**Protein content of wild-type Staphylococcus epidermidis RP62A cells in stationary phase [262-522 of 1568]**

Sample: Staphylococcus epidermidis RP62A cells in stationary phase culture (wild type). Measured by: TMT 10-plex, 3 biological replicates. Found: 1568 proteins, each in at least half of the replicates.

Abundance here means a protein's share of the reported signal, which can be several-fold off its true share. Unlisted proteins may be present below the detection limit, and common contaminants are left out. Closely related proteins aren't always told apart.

| gene | description | abundance (%) |
| --- | --- | --- |
| ptsH | Phosphocarrier protein HPr | 0.11 |
| SERP0856 | Pyruvate ferredoxin oxidoreductase, alpha subunit | 0.11 |
| SERP1380 | DNA repair exonuclease family protein | 0.11 |
| sufD | FeS assembly protein SufD | 0.11 |
| argG | Argininosuccinate synthase | 0.11 |
| fabF | 3-oxoacyl-[acyl-carrier-protein] synthase 2 | 0.11 |
| gltX | Glutamate--tRNA ligase | 0.11 |
| rplK | Large ribosomal subunit protein uL11 | 0.11 |
| gtaB | UTP--glucose-1-phosphate uridylyltransferase | 0.11 |
| SERP1297 | Chorismate mutase/phospho-2-dehydro-3-deoxyheptonate aldolase | 0.11 |
| rpsU | Small ribosomal subunit protein bS21 | 0.1 |
| arcA | Arginine deiminase | 0.1 |
| SERP0962 | ABC transporter, ATP-binding protein | 0.1 |
| relA | GTP pyrophosphokinase | 0.1 |
| ddl | D-alanine--D-alanine ligase | 0.1 |
| hemL1 | Glutamate-1-semialdehyde 2,1-aminomutase 1 | 0.1 |
| rplX | Large ribosomal subunit protein uL24 | 0.1 |
| pheT | Phenylalanine--tRNA ligase beta subunit | 0.1 |
| rplF | Large ribosomal subunit protein uL6 | 0.1 |
| SERP2129 | Diacetyl reductase [(S)-acetoin forming] | 0.1 |
| SERP2314 | UPF0312 protein SERP2314 | 0.1 |
| folE2 | GTP cyclohydrolase FolE2 | 0.1 |
| cbf1 | Cmp-binding-factor 1 | 0.1 |
| tyrS | Tyrosine--tRNA ligase | 0.099 |
| SERP1291 | 1-acyl-sn-glycerol-3-phosphate acyltransferase, putative | 0.099 |
| SERP2345 | Dihydroxyacetone kinase family protein | 0.099 |
| efp | Elongation factor P | 0.099 |
| rpsR | Small ribosomal subunit protein bS18 | 0.099 |
| apt | Adenine phosphoribosyltransferase | 0.099 |
| map | Methionine aminopeptidase | 0.099 |
| SERP2469 | Alcohol dehydrogenase, zinc-containing | 0.098 |
| trxB | Thioredoxin reductase | 0.098 |
| SERP1917 | Oxidoreductase, short chain dehydrogenase/reductase family | 0.098 |
| csd | Probable cysteine desulfurase | 0.097 |
| rnj1 | Ribonuclease J 1 | 0.097 |
| purD | Phosphoribosylamine--glycine ligase | 0.096 |
| purL | Phosphoribosylformylglycinamidine synthase subunit PurL | 0.096 |
| proS | Proline--tRNA ligase | 0.096 |
| purH | Bifunctional purine biosynthesis protein PurH | 0.096 |
| SERP2122 | Hydroxymethylglutaryl-CoA synthase | 0.096 |
| sucD | Succinate--CoA ligase [ADP-forming] subunit alpha | 0.095 |
| sigA | RNA polymerase sigma factor SigA | 0.095 |
| rpsK | Small ribosomal subunit protein uS11 | 0.095 |
| bipA | Large ribosomal subunit assembly factor BipA | 0.093 |
| fhs | Formate--tetrahydrofolate ligase | 0.093 |
| prfC | Peptide chain release factor 3 | 0.093 |
| hup | DNA-binding protein HU | 0.093 |
| proC | Pyrroline-5-carboxylate reductase | 0.092 |
| SERP1959 | Uncharacterized lipoprotein SERP1959 | 0.092 |
| mqo1 | Probable malate:quinone oxidoreductase 1 | 0.092 |
| murD | UDP-N-acetylmuramoylalanine--D-glutamate ligase | 0.092 |
| atpF | ATP synthase subunit b | 0.092 |
| mqo2 | Probable malate:quinone oxidoreductase 2 | 0.091 |
| odhA | 2-oxoglutarate dehydrogenase E1 component | 0.09 |
| purA | Adenylosuccinate synthetase | 0.09 |
| hslO | 33 kDa chaperonin | 0.09 |
| tagD | Glycerol-3-phosphate cytidylyltransferase | 0.09 |
| SERP0115 | Nucleoid-associated protein SERP0115 | 0.09 |
| pgcA | Phosphoglucomutase | 0.09 |
| SERP0500 | Iron-sulfur cluster assembly SufBD family protein SERP0500 | 0.09 |
| clpB | Chaperone protein ClpB | 0.089 |
| dltA | D-alanine--D-alanyl carrier protein ligase | 0.088 |
| guaC | GMP reductase | 0.088 |
| rpoY | DNA-directed RNA polymerase subunit epsilon | 0.087 |
| cysC | Adenylyl-sulfate kinase | 0.087 |
| alr | Alanine racemase | 0.087 |
| dnaJ | Chaperone protein DnaJ | 0.087 |
| ureB | Urease subunit beta | 0.087 |
| SERP0811 | Ribosome biogenesis GTPase A | 0.087 |
| rnj2 | Ribonuclease J 2 | 0.086 |
| mnmG | tRNA uridine 5-carboxymethylaminomethyl modification enzyme MnmG | 0.086 |
| SERP1968 | protein-N(pi)-phosphohistidine--sucrose phosphotransferase | 0.086 |
| SERP2053 | 8-oxo-dGTP diphosphatase | 0.085 |
| sufC | FeS assembly ATPase SufC | 0.085 |
| SERP0439 | DUF4887 domain-containing protein | 0.085 |
| SERP1395 | Amino acid ABC transporter, permease/amino acid-binding protein, putative | 0.085 |
| infC | Translation initiation factor IF-3 | 0.085 |
| SERP0792 | Uncharacterized protein SERP0792 | 0.085 |
| lipA | Lipoyl synthase | 0.084 |
| rpsI | Small ribosomal subunit protein uS9 | 0.084 |
| SERP1302 | tRNA-binding domain-containing protein | 0.084 |
| cysS | Cysteine--tRNA ligase | 0.083 |
| SERP0611 | Serine protease HtrA-like | 0.083 |
| walR | Transcriptional regulatory protein WalR | 0.083 |
| SERP2257 | 3-oxoacyl-[acyl-carrier-protein] reductase FabG | 0.082 |
| SERP0325 | nitric oxide dioxygenase | 0.082 |
| rnr | Ribonuclease R | 0.082 |
| topA | DNA topoisomerase 1 | 0.081 |
| budA | Alpha-acetolactate decarboxylase | 0.081 |
| SERP1754 | NAD(P)-binding domain-containing protein | 0.081 |
| dltD | Protein DltD | 0.08 |
| narH | Respiratory nitrate reductase, beta subunit | 0.08 |
| murA1 | UDP-N-acetylglucosamine 1-carboxyvinyltransferase 1 | 0.08 |
| gcvPB | Probable glycine dehydrogenase (decarboxylating) subunit 2 | 0.08 |
| xpt | Xanthine phosphoribosyltransferase | 0.079 |
| SERP1501 | Recombinase family protein | 0.079 |
| SERP0854 | Uncharacterized protein | 0.079 |
| plsX | Phosphate acyltransferase | 0.079 |
| lacG | 6-phospho-beta-galactosidase | 0.078 |
| SERP0679 | Lipoprotein | 0.078 |
| sbcC | Nuclease SbcCD subunit C | 0.078 |
| deoC | Deoxyribose-phosphate aldolase | 0.078 |
| SERP0383 | ABC transporter, ATP-binding protein | 0.077 |
| rpmD | Large ribosomal subunit protein uL30 | 0.077 |
| murG | UDP-N-acetylglucosamine--N-acetylmuramyl-(pentapeptide) pyrophosphoryl-undecaprenol N-acetylglucosamine transferase | 0.077 |
| rho | Transcription termination factor Rho | 0.076 |
| atpH | ATP synthase subunit delta | 0.076 |
| pheS | Phenylalanine--tRNA ligase alpha subunit | 0.075 |
| addB | ATP-dependent helicase/deoxyribonuclease subunit B | 0.075 |
| obg | GTPase Obg | 0.075 |
| pdp | Pyrimidine-nucleoside phosphorylase | 0.075 |
| fruK | Tagatose-6-phosphate kinase | 0.075 |
| SERP1078 | 2-oxoisovalerate dehydrogenase subunit alpha | 0.075 |
| rplO | Large ribosomal subunit protein uL15 | 0.075 |
| SERP1271 | Uncharacterized peptidase SERP1271 | 0.075 |
| SERP0694 | inositol-phosphate phosphatase | 0.074 |
| folD | Bifunctional protein FolD | 0.074 |
| SERP0834 | YlxR domain-containing protein | 0.074 |
| parE | DNA topoisomerase 4 subunit B | 0.073 |
| topB | DNA topoisomerase 3 | 0.073 |
| SERP0920 | Choline/carnitine/betaine transporter | 0.073 |
| oppA | Oligopeptide ABC transporter, oligopeptide-binding protein | 0.073 |
| SERP0099 | Lipoprotein | 0.073 |
| smc | Chromosome partition protein Smc | 0.073 |
| SERP1772 | UPF0457 protein SERP1772 | 0.072 |
| metK | S-adenosylmethionine synthase | 0.072 |
| SERP1866 | Acyl-CoA dehydrogenase-related protein | 0.072 |
| putA | proline dehydrogenase | 0.072 |
| SERP1750 | EVE domain-containing protein | 0.072 |
| SERP0476 | Phosphoglycerate mutase family protein | 0.072 |
| fmhA | Aminoacyltransferase FemA | 0.072 |
| purC | Phosphoribosylaminoimidazole-succinocarboxamide synthase | 0.072 |
| greA | Transcription elongation factor GreA | 0.072 |
| glpK | Glycerol kinase | 0.071 |
| SERP1468 | Uncharacterized protein | 0.071 |
| rocD | Ornithine aminotransferase | 0.071 |
| SERP0403 | Transferrin receptor | 0.07 |
| SERP0362 | Oxidoreductase, aldo/keto reductase family | 0.07 |
| SERP0883 | Aromatic amino acid beta-eliminating lyase/threonine aldolase domain-containing protein | 0.07 |
| SERP1187 | Bacterial luciferase family protein | 0.07 |
| SERP1770 | Probable uridylyltransferase SERP1770 | 0.07 |
| aroC | Chorismate synthase | 0.07 |
| cshA | DEAD-box ATP-dependent RNA helicase CshA | 0.069 |
| vraR | Response regulator protein VraR | 0.069 |
| SERP2165 | Pyridine nucleotide-disulfide oxidoreductase | 0.069 |
| SERP0629 | isochorismate synthase | 0.069 |
| SERP1958 | TagF domain protein | 0.068 |
| SERP0057 | NDxxF motif lipoprotein | 0.068 |
| nfo | Probable endonuclease 4 | 0.068 |
| spsB | Signal peptidase I | 0.068 |
| SERP2042 | Lipoprotein, putative | 0.068 |
| SERP0333 | Uncharacterized protein | 0.067 |
| murF | UDP-N-acetylmuramoyl-tripeptide--D-alanyl-D-alanine ligase | 0.067 |
| rpmA | Large ribosomal subunit protein bL27 | 0.067 |
| thiI | Probable tRNA sulfurtransferase | 0.067 |
| SERP0710 | Glycerophosphoryl diester phosphodiesterase, putative | 0.067 |
| SERP0143 | Tetrapyrrole methylase family protein | 0.067 |
| SERP0738 | Phenol soluble modulin beta 1 | 0.066 |
| SERP0415 | YigZ family protein | 0.066 |
| SERP0763 | Pseudouridine synthase | 0.066 |
| SERP1956 | Glycosyl transferase, group 1 family protein | 0.066 |
| pcrA | ATP-dependent DNA helicase PcrA | 0.065 |
| metE | 5-methyltetrahydropteroyltriglutamate--homocysteine methyltransferase | 0.065 |
| walK | Sensor protein kinase WalK | 0.064 |
| murT | Lipid II isoglutaminyl synthase (glutamine-hydrolyzing) subunit MurT | 0.064 |
| hrtB | Putative hemin transport system permease protein HrtB | 0.064 |
| SERP1740 | Peptidase M20 domain-containing protein 2 | 0.064 |
| rsbU | Sigma factor B regulator protein | 0.064 |
| SERP1098 | Rhodanese-like domain protein | 0.064 |
| ebh | Extracellular matrix-binding protein ebh | 0.064 |
| SERP1909 | PTS system, IIBC components | 0.063 |
| panB | 3-methyl-2-oxobutanoate hydroxymethyltransferase | 0.063 |
| cvfB | Conserved virulence factor B | 0.063 |
| SERP0585 | UPF0738 protein SERP0585 | 0.063 |
| SERP1758 | Lytic regulatory protein, putative | 0.063 |
| era | GTPase Era | 0.063 |
| rpsP | Small ribosomal subunit protein bS16 | 0.062 |
| SERP1843 | AcrB/AcrD/AcrF family protein | 0.062 |
| SERP0668 | DUF697 domain-containing protein | 0.062 |
| SERP1759 | Cof-like hydrolase, HAD-superfamily, subfamily IIB | 0.062 |
| hemL2 | Glutamate-1-semialdehyde 2,1-aminomutase 2 | 0.062 |
| SERP2140 | Polyphosphate kinase-2-related domain-containing protein | 0.062 |
| tpx | Thiol peroxidase | 0.061 |
| SERP2172 | Putative long chain fatty acid-CoA ligase VraA | 0.061 |
| parC | DNA topoisomerase 4 subunit A | 0.061 |
| murA2 | UDP-N-acetylglucosamine 1-carboxyvinyltransferase 2 | 0.061 |
| SERP1974 | DUF4889 domain-containing protein | 0.061 |
| fruA | PTS system, fructose-specific IIABC components | 0.061 |
| SERP0884 | Uncharacterized protein | 0.061 |
| SERP1076 | Dihydrolipoamide acetyltransferase component of pyruvate dehydrogenase complex | 0.061 |
| ligA | DNA ligase | 0.061 |
| ychF | Ribosome-binding ATPase YchF | 0.061 |
| SERP0955 | Oligopeptidase F | 0.06 |
| asnS | Asparagine--tRNA ligase | 0.06 |
| SERP0392 | Di-tripeptide transporter, putative | 0.06 |
| SERP0065 | Uncharacterized protein | 0.06 |
| SERP0540 | Putative peptidyl-prolyl cis-trans isomerase | 0.06 |
| gldA | Glycerol dehydrogenase | 0.06 |
| SERP1129 | Putative pyruvate, phosphate dikinase regulatory protein 1 | 0.06 |
| SERP0064 | DNA-binding protein | 0.059 |
| SERP0389 | Aldehyde-alcohol dehydrogenase | 0.059 |
| yidC2 | Membrane protein insertase YidC 2 | 0.059 |
| SERP2046 | exopolyphosphatase | 0.058 |
| SERP1270 | UPF0173 metal-dependent hydrolase SERP1270 | 0.058 |
| xseB | Exodeoxyribonuclease 7 small subunit | 0.057 |
| SERP2068 | Signal transduction protein TRAP | 0.057 |
| SERP1110 | Metallo-beta-lactamase family protein | 0.057 |
| SERP0484 | Arsenate reductase family protein | 0.057 |
| pfkA | ATP-dependent 6-phosphofructokinase | 0.057 |
| rpsQ | Small ribosomal subunit protein uS17 | 0.057 |
| SERP2049 | Uncharacterized oxidoreductase SERP2049 | 0.057 |
| rplM | Large ribosomal subunit protein uL13 | 0.057 |
| SERP1301 | FtsK/SpoIIIE family protein | 0.057 |
| rex | Redox-sensing transcriptional repressor Rex | 0.057 |
| SERP1957 | L-lactate permease | 0.057 |
| SERP2029 | Amino acid ABC transporter, amino acid-binding protein | 0.056 |
| SERP0732 | succinate dehydrogenase | 0.056 |
| cls2 | Cardiolipin synthase 2 | 0.056 |
| cmk | Cytidylate kinase | 0.055 |
| SERP0074 | DUF4352 domain-containing protein | 0.055 |
| accC | Biotin carboxylase | 0.055 |
| SERP0217 | SIS domain protein | 0.054 |
| SERP0242 | Pyridine nucleotide-disulfide oxidoreductase family protein | 0.054 |
| rsbW | Serine-protein kinase RsbW | 0.054 |
| sdhB | L-serine deaminase | 0.054 |
| polC | DNA polymerase III PolC-type | 0.054 |
| murC | UDP-N-acetylmuramate--L-alanine ligase | 0.054 |
| moeA | Molybdopterin molybdenumtransferase | 0.053 |
| SERP2286 | Phosphonate ABC transporter, phosphonate-binding protein | 0.053 |
| lepA | Elongation factor 4 | 0.053 |
| trpS | Tryptophan--tRNA ligase | 0.053 |
| SERP1888 | Putative 2-hydroxyacid dehydrogenase SERP1888 | 0.053 |
| SERP0256 | Conserved domain protein | 0.053 |
| SERP1304 | Thioredoxin, putative | 0.053 |
| tmk | Thymidylate kinase | 0.053 |
| fabH | Beta-ketoacyl-[acyl-carrier-protein] synthase III | 0.052 |
| lyrA | Lysostaphin resistance protein A | 0.052 |
| lysA | Diaminopimelate decarboxylase | 0.052 |
| hisS | Histidine--tRNA ligase | 0.052 |
| SERP0976 | TelA-like protein SERP0976 | 0.052 |
| hemB | Delta-aminolevulinic acid dehydratase | 0.052 |
| SERP1720 | UPF0340 protein SERP1720 | 0.052 |
| srrA | Transcriptional regulatory protein SrrA | 0.052 |
| SERP0996 | Probable CtpA-like serine protease | 0.051 |
| serA | D-3-phosphoglycerate dehydrogenase | 0.051 |
| rpsJ | Small ribosomal subunit protein uS10 | 0.051 |
| ppk | Polyphosphate kinase | 0.051 |
| SERP0269 | Hydrolase, alpha/beta hydrolase fold family | 0.051 |
| SERP2082 | Acetyltransferase, GNAT family | 0.051 |
| SERP1428 | Immunodominant staphylococcal antigen B | 0.05 |
| isdG | Heme oxygenase (staphylobilin-producing) | 0.05 |
| thyA1 | Thymidylate synthase | 0.05 |
| SERP0542 | NADH-dependent flavin oxidoreductase, Oye family | 0.05 |
| SERP1330 | N-acetylmuramoyl-L-alanine amidase, family 4 | 0.05 |
| gatC | Aspartyl/glutamyl-tRNA(Asn/Gln) amidotransferase subunit C | 0.05 |
| sdhA | L-serine dehydratase | 0.049 |
| SERP2148 | Membrane-associated protein | 0.049 |
| pta | Phosphate acetyltransferase | 0.049 |
| SERP1895 | Transcriptional regulator, DeoR family | 0.049 |
| SERP0846 | Peptidase, M16 family | 0.049 |
| SERP2065 | RelA/SpoT domain-containing protein | 0.049 |